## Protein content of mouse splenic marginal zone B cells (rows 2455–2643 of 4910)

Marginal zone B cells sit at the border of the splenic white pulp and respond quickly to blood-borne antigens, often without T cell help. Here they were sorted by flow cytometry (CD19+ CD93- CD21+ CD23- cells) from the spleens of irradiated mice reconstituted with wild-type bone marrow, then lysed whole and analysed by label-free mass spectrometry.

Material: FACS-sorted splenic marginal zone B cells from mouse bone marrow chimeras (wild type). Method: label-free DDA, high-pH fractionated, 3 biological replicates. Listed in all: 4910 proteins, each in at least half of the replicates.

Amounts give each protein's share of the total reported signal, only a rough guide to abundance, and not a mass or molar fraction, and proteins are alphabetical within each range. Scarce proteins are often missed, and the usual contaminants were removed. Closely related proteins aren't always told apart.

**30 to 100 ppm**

Abcd1
Abraxas2
Acap2
Akt1
Apob
Arfgef1
Arl6ip6
Atp1b3
Atp6v1d
Becn1
Bms1
Brd2
Cd72
Chchd4
Chmp1a
Chmp2b
Coq3
Cul1
Cyb561a3
D8Ertd738e
Dbr1
Dctn3
Ddx24
Ddx27
Ddx56
Derpc
Dffb
Dhx16
Dlgap4
Dock11
Dpp9
Eif2a
Eif2b4
Endod1
Fam76b
Fhit
G3bp2
Gmeb2
Gmfb
Gpatch11
Hmbs
Igbp1
Ints11
Ints12
IntS13
Irgq
Isy1
Lage3
Lancl2
Larp1
Leo1
Macf1
Man2a1
Mcmbp
Mepce
Mpp1
Mrpl1
Mrpl11
Mrpl2
Mrpl23
Mrpl44
Mrpl45
Mrpl46
Mrps34
Msh6
Mtpap
Myef2
Naxd
Nfyb
Ngdn
Noc2l
Noc4l
Nol11
Nop14
Nsa2
Nudcd1
Nup107
Pcid2
Pdhx
Pnpo
Polr1c
Ppil2
Ppp1r10
Q8WUR0, Protein C19orf12 homolog
Rabgap1
Rasa3
Rbm33
Rfc3
Rnf213
Rnf40
Rps19bp1
Rrp15
Scaf4
Sdad1
Sirt7
Smad2
Smarcd1
Sp3
Srpk1
Stat2
Suz12
Syne3
Tbcd
Tbrg4
Tex10
Tradd
Trappc11
Trim33
Ubqln2
Ubr4
Ufsp2
Usp24
Vti1b
Wdr33
Wdr37
Wdr75
Zmat2

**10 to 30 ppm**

Abhd12
Abhd14b
Aldh1b1
Armc1
Ccdc9
Cd44
Cdc23
Cdipt
Cr1l
Crebrf
Ddx41
Dut
Ehd3
Elmo2
Eloa
Emc2
Eno3
Ep400
Esyt2
Exoc7
Faim
Gdpgp1
Gtf3c1
Hdgfl3
Hexb
Htt
Imp3
Iscu
Kat8
Llph
Lmna
Map2k3
Map2k4
Mapk3
Mettl26
Mmtag2
Mrpl57
Msh2
Ncstn
Nedd4
Npc1
Nup160
Nxt1
P03977, Ig kappa chain V-III region 50S10.1
Pdk1
Plbd1
Polb
Pold3
Ppme1
Pwp2
Rab22a
Ric8a
Rin3
Ripk3
Rock1
Sde2
Sh3gl1
Snip1
Spout1
Srbd1
Srpra
Surf4
Thoc7
Usf1
Utp20
Virma
Vps18
Wdr44
Wdr46
Xrcc1
Zfp62
Zpr1